== PNKD – Lactamase_B domain-containing protein, Gallus gallus ==

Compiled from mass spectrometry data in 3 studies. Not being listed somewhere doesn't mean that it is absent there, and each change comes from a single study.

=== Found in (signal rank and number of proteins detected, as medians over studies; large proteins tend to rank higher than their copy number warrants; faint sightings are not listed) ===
• midbrain; rank 3000 of 5800 (1 study)
• brain; rank 3400 of 6300 (1 study)

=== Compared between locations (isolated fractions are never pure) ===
• migrasomes (collagen) vs cell body [Gallus gallus embryo cells]: 1.9-fold higher (n=3)